ILK – Scaffold protein ILK in Gallus gallus [Q9DF58]

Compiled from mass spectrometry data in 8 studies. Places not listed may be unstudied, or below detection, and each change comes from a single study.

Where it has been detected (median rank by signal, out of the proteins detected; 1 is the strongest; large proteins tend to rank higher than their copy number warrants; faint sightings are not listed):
• DF-1 cells  #420 of 2800 (1 study)
• DF-1 cells (Gallus gallus with Infectious bursal disease virus)  #510 of 2900 (1 study)
• bursa of Fabricius (Gallus gallus with Reticuloendotheliosis virus)  #1200 of 5600 (1 study)
• embryonic fibroblasts  #840 of 2300 (1 study)
• midbrain  #1600 of 5800 (1 study)
• liver  #2200 of 5300 (1 study)
• DT40 cells  #2700 of 6100 (1 study)
• brain  #2800 of 6300 (1 study)

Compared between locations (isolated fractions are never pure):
• migrasomes (collagen) vs cell body [Gallus gallus embryo cells]: 1.5× higher (n=3)